**kermit – GH21964p, Drosophila melanogaster [Q7JX82]**

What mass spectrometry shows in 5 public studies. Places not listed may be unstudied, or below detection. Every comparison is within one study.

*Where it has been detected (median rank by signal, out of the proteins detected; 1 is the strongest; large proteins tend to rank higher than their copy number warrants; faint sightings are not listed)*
- testis: rank 1100 of 5700 (1 study)
- S2R+ cells: rank 1900 of 4200 (1 study)

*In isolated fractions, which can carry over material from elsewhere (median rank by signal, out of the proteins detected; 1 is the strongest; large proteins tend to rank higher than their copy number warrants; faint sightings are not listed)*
- L2-4 cells, chromatin: rank 780 of 3400 (1 study)
- L2-4 cells, soluble nuclear extract: rank 980 of 3800 (1 study)

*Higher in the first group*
- dissected guts of adult female Drosophila melanogaster; P. entomophila infection (16 h) vs uninfected: 1.6× (n=5)

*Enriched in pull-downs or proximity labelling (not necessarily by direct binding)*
- streptavidin pull-downs from testes lysates of Drosophila expressing GFP nanobody-TurboID; Cmb:GFP with GFP nanobody-TurboID vs flies without Cmb:GFP: 2.6× (n=3)